Title: 5576406 (Histone H2A) in Aedes aegypti

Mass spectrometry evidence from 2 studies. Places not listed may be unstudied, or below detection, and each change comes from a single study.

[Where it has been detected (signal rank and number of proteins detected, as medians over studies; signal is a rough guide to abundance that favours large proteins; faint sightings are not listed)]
  testis (Aedes aegypti with Wolbachia pipientis)	rank 790 of 2400 (1 study)
  Aag-2 cells (Aedes aegypti with Chikungunya virus)	rank 590 of 1300 (1 study)
  embryo (Aedes aegypti with Wolbachia pipientis)	rank 670 of 1000 (1 study)